Aminoacyl tRNA synthetase complex interacting multifunctional protein 1 (AIMP1) in Equus caballus [A0A3Q2L4S5]

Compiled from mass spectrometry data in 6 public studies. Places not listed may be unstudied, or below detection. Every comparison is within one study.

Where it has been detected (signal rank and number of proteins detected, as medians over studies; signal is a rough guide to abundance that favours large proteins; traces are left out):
  myofibroblasts: no. 490 of 3200 (1 study)
  superficial digital flexor tendon: no. 820 of 4600 (1 study)
  common digital extensor tendon: no. 760 of 3800 (1 study)
  deep digital flexor tendon: no. 860 of 3900 (1 study)
  right ventricle: no. 970 of 4600 (1 study)
  articular cartilage: no. 840 of 3000 (1 study)
  left ventricle: no. 1100 of 3600 (2 studies, 920 to 1300)
  left atrium: no. 1200 of 3800 (2 studies, 890 to 1400)
  right atrium: no. 1200 of 3900 (2 studies, 940 to 1500)
  endometrium: no. 1200 of 2000 (1 study)